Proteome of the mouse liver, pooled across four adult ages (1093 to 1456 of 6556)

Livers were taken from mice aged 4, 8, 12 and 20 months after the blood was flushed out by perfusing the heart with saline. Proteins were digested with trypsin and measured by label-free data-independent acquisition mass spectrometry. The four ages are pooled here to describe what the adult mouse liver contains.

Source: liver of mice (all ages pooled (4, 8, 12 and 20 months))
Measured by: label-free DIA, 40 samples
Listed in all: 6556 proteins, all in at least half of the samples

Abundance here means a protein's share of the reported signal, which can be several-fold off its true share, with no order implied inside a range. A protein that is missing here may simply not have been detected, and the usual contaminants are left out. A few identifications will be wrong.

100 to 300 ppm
gene,protein id
Acad11,Q80XL6
Acad8,Q9D7B6
Acss2,Q9QXG4
Aimp1,P31230
Apoc2,Q05020
Arf4,P61750
Arhgdia,Q99PT1
Auh,Q9JLZ3
Bcap31,Q61335
Bckdhb,Q6P3A8
Bclaf1,Q8K019
C3,P01027
Cap1,P40124
Cct2,P80314
Chmp1a,Q921W0
Cluh,Q5SW19
Coasy,Q9DBL7
Copb2,O55029
Ctnnd1,P30999
Ctsc,P97821
Cyp2d22,Q9JKY7
Cyp3a41a,Q9JMA7
Dsg2,O55111
Dynlrb1,P62627
Echdc1,Q9D9V3
Eci2,Q9WUR2
Eif2s1,Q6ZWX6
Eif2s3x,Q9Z0N1
Fubp3,A2AJ72
Fuom,Q8R2K1
Glyctk,Q8QZY2
Gprin3,Q8BWS5
Gstm3,P19639
Hspb8,Q9JK92
Hsph1,Q61699
Igbp1,Q61249
Iqgap2,Q3UQ44
Irf3,P70671
Isoc1,Q91V64
Jpt2,Q6PGH2
Kalrn,A2CG49
Lrrfip2,Q91WK0
Mrpl50,Q8VDT9
Msn,P26041
Ndufv2,Q9D6J6
Nnt,Q61941
Pmm2,Q9Z2M7
Ppid,Q9CR16
Prps2,Q9CS42
Psma6,Q9QUM9
Psmd14,O35593
Rgs5,O08850
Rpl37a,P61514
Rtn4,Q99P72
Sec23a,Q01405
Snrpc,Q62241
Snx3,O70492
Sptbn2,Q68FG2
Sra1,Q80VJ2
Tmem256,Q5F285
Tprg1l,Q9DBS2
Ttpa,Q8BWP5
Txnl1,Q8CDN6
Ube2d3,P61079
Ugt2b37,Q8VCN3
Znrd2,P56873

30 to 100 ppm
gene,accession
Aars1,Q8BGQ7
Abcb9,Q9JJ59
Acadsb,Q9DBL1
Acot12,Q9DBK0
Adh4,Q9QYY9
Adhfe1,Q8R0N6
Adi1,Q99JT9
Afdn,Q9QZQ1
Aga,Q64191
Agpat2,Q8K3K7
Akt1s1,Q9D1F4
Aldoa,P05064
Anxa4,P97429
Ap1b1,O35643
Ap2a2,P17427
Ap2m1,P84091
Apeh,Q8R146
Api5,O35841
Apoh,Q01339
Arpc1b,Q9WV32
Arpc2,Q9CVB6
Asah1,Q9WV54
Bin1,O08539
Bpnt1,Q9Z0S1
Brk1,Q91VR8
Ca14,Q9WVT6
Ca5a,P23589
Cand1,Q6ZQ38
Capzb,P47757
Cbr4,Q91VT4
Cbx1,P83917
Cct5,P80316
Cct6a,P80317
Cct7,P80313
Cd38,P56528
Cd81,P35762
Cd82,P40237
Cdc42,P60766
Cdc42ep4,Q9JM96
Cdo1,P60334
Celsr2,Q9R0M0
Cep350,E9Q309
Ces2c,Q91WG0
Ciapin1,Q8WTY4
Clec4f,P70194
Clic4,Q9QYB1
Cnpy4,Q8BQ47
Col18a1,P39061
Col4a2,P08122
Copa,Q8CIE6
Cpq,Q9WVJ3
Cpsf6,Q6NVF9
Creb1,Q01147
Creg1,O88668
Crkl,P47941
Cstb,Q62426
Cstf2,Q8BIQ5
Ctnna1,P26231
Ctsa,P16675
Ctsh,P49935
Cwc15,Q9JHS9
Cyp2c23,E9Q5K4
Cyp2c69,E9PXC3
Cyp2j5,O54749
Cyp4a12a,Q91WL5
Cyp4f14,Q9EP75
Ddi2,A2ADY9
Ddx39b,Q9Z1N5
Ddx5,Q61656
Dek,Q7TNV0
Dhcr7,O88455
Dhfr,P00375
Dhx9,O70133
Dnm1l,Q8K1M6
Dnpep,Q9Z2W0
Dr1,Q91WV0
Drap1,Q9D6N5
Ecm1,Q61508
Egfr,Q01279
Eif1,P48024
Eif3g,Q9Z1D1
Eif5b,Q05D44
Emb,P21995
Entpd5,Q9WUZ9
Eprs1,Q8CGC7
Erp29,P57759
Erp44,Q9D1Q6
Etfrf1,Q91V16
F11r,O88792
Faah,O08914
Fahd2a,Q3TC72
FAM120A,Q6A0A9
Fcgrt,Q61559
Fdx2,Q9CPW2
Fech,P22315
Fgg,Q8VCM7
Fkbp4,P30416
Gadd45gip1,Q9CR59
Ggt5,Q9Z2A9
Gldc,Q91W43
Glod4,Q9CPV4
Glrx,Q9QUH0
Gls2,Q571F8
Gm2a,Q60648
Gnb2,P62880
Gpt2,Q8BGT5
Gsr,P47791
Gss,P51855
Gstm7,Q80W21
Habp4,Q9JKS5
Hacd3,Q8K2C9
Hcfc1,Q61191
Hcls1,P49710
Hdhd3,Q9CYW4
Hibch,Q8QZS1
Hm13,Q9D8V0
Hmgb3,O54879
Hmgcs1,Q8JZK9
Hnrnph1,O35737
Hsd17b2,P51658
Hsdl2,Q2TPA8
Idh3a,Q9D6R2
Idi1,P58044
Igfbp4,P47879
Igkc,P01837
Ik,Q9Z1M8
Iscu,Q9D7P6
Iyd,Q9DCX8
Klhl42,Q8BFQ9
Larp1,Q6ZQ58
Ldhd,Q7TNG8
Lin7c,O88952
Lman2,Q9DBH5
Lonp1,Q8CGK3
Lrg1,Q91XL1
Lrrfip1,Q3UZ39
Lsm3,P62311
Lsr,Q99KG5
Luc7l2,Q7TNC4
Mapre3,Q6PER3
Marcksl1,P28667
Mccc1,Q99MR8
Mecp2,Q9Z2D6
Mien1,Q9CQ86
Mix23,Q8R3Q6
Mlycd,Q99J39
Mrpl17,Q9D8P4
Mrpl18,Q9CQL5
Mrpl41,Q9CQN7
Mrpl43,Q99N89
Mt-Cyb,P00158
Mtco1,P00397
Mtfr1l,Q9CWE0
Mvp,Q9EQK5
Mxra7,Q9CZH7
Mybbp1a,Q7TPV4
Mylk,Q6PDN3
Nap1l4,Q78ZA7
Napg,Q9CWZ7
Nars1,Q8BP47
Ndufa11,Q9D8B4
Ndufa9,Q9DC69
Ndufaf2,Q59J78
Ndufb5,Q9CQH3
Ndufs7,Q9DC70
Nhp2,Q9CRB2
Nptn,P97300
Nsdhl,Q9R1J0
Numb,Q9QZS3
Nup153,E9Q3G8
Nup62,Q63850
Oplah,Q8K010
Ostc,Q78XF5
Paqr9,Q6TCG2
Pctp,P53808
Pcyt2,Q922E4
Pdzk1,Q9JIL4
Pea15,Q62048
Pfdn6,Q03958
Pgd,Q9DCD0
Phyh,O35386
Picalm,Q7M6Y3
Plpbp,Q9Z2Y8
Plxnb2,B2RXS4
Pm20d1,Q8C165
Pnn,O35691
Pon3,Q62087
Ppa2,Q91VM9
Ppm1a,P49443
Ppm1b,P36993
Ppp1r12a,Q9DBR7
Ppp1r13b,Q62415
Ppp2ca,P63330
Ppp2r1a,Q76MZ3
Prrc2c,Q3TLH4
Psip1,Q99JF8
Psmb3,Q9R1P1
Psmb4,P99026
Psmb7,P70195
Psmc2,P46471
Psmc3,O88685
Psmc4,P54775
Psmd1,Q3TXS7
Psmd13,Q9WVJ2
Psmd2,Q8VDM4
Psmd8,Q9CX56
Pter,Q60866
Ptgr2,Q8VDQ1
Ptgr3,Q8BGC4
Pts,Q9R1Z7
Pura,P42669
Pxmp2,P42925
Q9D7E4,Q9D7E4
Rab10,P61027
Rab1a,P62821
Rab5a,Q9CQD1
Rab5c,P35278
Rab7a,P51150
Rad23a,P54726
Rbp1,Q00915
Rcn1,Q05186
Rdh9,Q8K5C8
Rnh1,Q91VI7
Rtn3,Q9ES97
Samm50,Q8BGH2
Sars1,P26638
Scd1,P13516
Scfd2,Q8BTY8
Scpep1,Q920A5
Sct,Q08535
Sdhaf2,Q8C6I2
Sdhaf4,Q8BTE0
Sec31b,Q3TZ89
Selenbp2,Q63836
Serpina1b,P22599
Sf3a1,Q8K4Z5
Sf3b1,Q99NB9
Sfxn1,Q99JR1
Sh3gl1,Q62419
Shtn1,Q8K2Q9
Sigmar1,O55242
Slc22a26,E9Q6M5
Slc2a2,P14246
Slc37a4,A0A1L1SUI3
Slk,O54988
Snap29,Q9ERB0
Snrnp70,Q62376
Snrpb/Snrpn,P27048
Snrpd2,P62317
Snrpe,P62305
Snu13,Q9D0T1
Snw1,Q9CSN1
Sorbs2,Q3UTJ2
Spag9,Q58A65
Sqor,Q9R112
Sri,Q6P069
Srp14,P16254
Stim1,P70302
Stx7,O70439
Syncrip,Q7TMK9
Szrd1,Q6NXN1
Tcp1,P11983
Tex2,Q6ZPJ0
Tfg,Q9Z1A1
Timm44,O35857
Tjp1,P39447
Tln1,P26039
Tm4sf4,Q3TMT3
Tmed2,Q9R0Q3
Tmed9,Q99KF1
Tomm20,Q9DCC8
Tomm7,Q9D173
Tor1aip1,Q921T2
Tpm2,P58774
Tppp,Q7TQD2
Tpr,F6ZDS4
Tsc1,Q9EP53
Tstd1,E9PY03
Tstd3,Q9D0B5
Ttc1,Q91Z38
Tubb6,Q922F4
Txnrd1,Q9JMH6
Ubl4a,P21126
Uso1,Q9Z1Z0
Vasp,P70460
Vcl,Q64727
Vta1,Q9CR26
Vti1b,O88384
Vwa8,Q8CC88
Washc1,Q8VDD8
Wasl,Q91YD9
Wbp11,Q923D5
Wdr1,O88342
Xylb,Q3TNA1
Ythdf3,Q8BYK6
Ywhah,P68510
Zc3h15,Q3TIV5
Zfp638,A0A0N4SV80